Micu3 (Calcium uptake protein 3, mitochondrial) in Rattus norvegicus

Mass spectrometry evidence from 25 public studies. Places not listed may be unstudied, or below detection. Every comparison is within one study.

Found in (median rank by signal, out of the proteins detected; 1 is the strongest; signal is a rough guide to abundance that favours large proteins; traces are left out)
- lateral septum	#1200 of 3800 (1 study)
- brain	#1300 of 3900 (3 studies, 1200 to 2700)
- frontal cortex	#1900 of 5800 (2 studies, 1700 to 2000)
- cerebellum molecular layer	#2100 of 5100 (1 study)
- spinal cord	#2300 of 6200 (3 studies, 2100 to 3200)
- hippocampus	#2000 of 4800 (7 studies, 1400 to 2900)
- nucleus accumbens	#2900 of 5900 (2 studies, 2800 to 2900)
- cerebellar white matter	#2700 of 4900 (1 study)
- medial amygdala	#2700 of 4500 (1 study)
- neurointermediate lobe of pituitary	#3700 of 7400 (2 studies, 3500 to 4000)
- trigeminal ganglion	#3000 of 4800 (1 study)
- heart	#3800 of 6700 (1 study)
- cultured neuronal cells	#4000 of 6300 (1 study)
- INS-1E cells	#5800 of 10000 (1 study)

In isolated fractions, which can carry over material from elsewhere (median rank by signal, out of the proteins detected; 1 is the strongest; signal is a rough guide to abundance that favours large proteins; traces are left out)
- frontal cortex, synaptosomes	#1100 of 6700 (1 study)
- INS-1E cells, nucleus	#1700 of 9300 (1 study)

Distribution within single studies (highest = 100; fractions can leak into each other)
- fractions of INS-1E cells: nucleus 100, membranes 12, whole 10

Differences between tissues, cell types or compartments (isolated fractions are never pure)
- nucleus vs total lysate [Rattus norvegicus INS-1E cells]: 9.8x higher (n=3)